Title: Endogenous peptides extracted from day 2 adult Caenorhabditis elegans hermaphrodites

Day 2 adult hermaphrodite worms grown in liquid culture on E. coli were washed free of bacteria, and their naturally occurring peptides were extracted in acidified methanol, stripped of lipids and small molecules, and desalted. No protease was added, so the peptides identified are fragments that already exist in the animal, chiefly processed neuropeptides. The work belongs to a study of how activating the endoplasmic reticulum unfolded protein response in glia signals to the rest of the body through neuropeptides such as FLP-17.

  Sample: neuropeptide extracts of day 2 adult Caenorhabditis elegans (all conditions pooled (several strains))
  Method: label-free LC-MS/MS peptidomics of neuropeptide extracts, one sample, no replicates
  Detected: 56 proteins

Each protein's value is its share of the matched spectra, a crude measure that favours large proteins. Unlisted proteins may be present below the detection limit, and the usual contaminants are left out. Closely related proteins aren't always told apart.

Filaggrin-like (CELE_F40F8.5): 110000 ppm; Pigment dispersing factor homolog pdf-1 (pdf-1): 79000 ppm; Neuropeptide-Like Protein (nlp-20): 48000 ppm; Neuropeptide-like protein 7 (nlp-7): 47000 ppm; Uncharacterized protein (CELE_F15E6.10): 35000 ppm; Neuropeptide-Like Protein (nlp-13): 29000 ppm; Neuropeptide-Like Protein (nlp-50): 27000 ppm; FMRFamide-like neuropeptides 3 (flp-3): 26000 ppm; FMRFamide-like neuropeptides 11 (flp-11): 24000 ppm; FMRFamide-like neuropeptide 18 (flp-18): 24000 ppm; Neuropeptide-like protein nlp-8 (nlp-8): 21000 ppm; Secreted protein (perm-2): 21000 ppm; FMRFamide-like neuropeptides 1 (flp-1): 21000 ppm; Putative phospholipase B-like 1 (Y37D8A.2): 21000 ppm; Neuropeptide-Like Protein (nlp-49): 21000 ppm; Neuropeptide-Like Protein (nlp-9): 20000 ppm; FMRFamide-like neuropeptides 27 (flp-27): 20000 ppm; Neuropeptide-like peptide 11 (nlp-11): 20000 ppm; Neuropeptide-Like Protein (nlp-15): 18000 ppm; Lysosome-Related Organelle protein (lro-1): 18000 ppm; Neuropeptide-like peptides nlp-40 (nlp-40): 15000 ppm; Neuropeptide-Like Protein (nlp-14): 15000 ppm; Neuropeptide-Like Protein (nlp-57): 14000 ppm; FMRF-Like Peptide (flp-33): 14000 ppm; PERMeable eggshell (perm-4): 12000 ppm.
CalciTonin/Diuretic Hormone 31 (ctdh-1): 12000 ppm; Protein cab-1 (cab-1): 11000 ppm; Neuropeptide-Like Protein (nlp-99): 11000 ppm; Neuropeptide-Like Protein (nlp-5): 11000 ppm; Neuropeptide-Like Protein (nlp-17): 9100 ppm; Neuropeptide-Like Protein (nlp-58): 9100 ppm; FMRFamide-like neuropeptides 26 (flp-26): 9100 ppm; Lipase_GDSL domain-containing protein (CELE_F13H8.11): 9100 ppm; Neuropeptide-Like Protein (nlp-78): 7600 ppm; Neuropeptide-Like Protein (nlp-51): 7600 ppm; Neuropeptide-Like Protein (CELE_K10C9.1): 7600 ppm; Neuropeptide-like protein 38 (mihp-1): 7600 ppm; Neurofilament heavy polypeptide-like (CELE_H39E23.3): 7600 ppm; FMRFamide-like neuropeptides 13 (flp-13): 7600 ppm; Neuropeptide-Like Protein (CELE_T20B3.14): 7600 ppm; Fatty-acid and retinol-binding protein 2 (far-2): 6100 ppm; Chondroitin proteoglycan 8 (cpg-8): 6100 ppm; Neuropeptide-Like Protein (nlp-52): 6100 ppm; FMRF-Like Peptide (flp-34): 6100 ppm; Neuropeptide-like protein 1 (nlp-1): 6100 ppm; Neuropeptide-Like Protein (nlp-35): 6100 ppm; FMRFamide-like neuropeptides 5 (flp-5): 4500 ppm; Neuropeptide-Like Protein (nlp-43): 4500 ppm; Neuropeptide-Like Protein (nlp-41): 4500 ppm; Neuropeptide-Like Protein (nssp-39): 4500 ppm.
Ascaris suum EPICuticlin protein related (epic-2): 4500 ppm; Neuropeptide-Like Protein (nlp-39): 4500 ppm; KASH (Klarsicht/ANC-1/Syne Homology) Domain Protein (kdp-1): 4500 ppm; Glycine-rich cell wall structural protein (CELE_F15E6.3): 4500 ppm; Alpha-mannosidase (aman-1): 4500 ppm; Neuropeptide CCHamide-1 (mihp-2): 4500 ppm.

Precursors of the FMRFamide-like (FLP) and neuropeptide-like (NLP) families, together with pigment dispersing factor PDF-1, make up most of the list, as expected for an extract designed to keep small secreted peptides. A few non-neuropeptide sources also appear, such as the eggshell proteins PERM-2 and PERM-4, likely from embryos carried by the adults. Values are each protein's share of the spectra, with all strains pooled, not absolute amounts.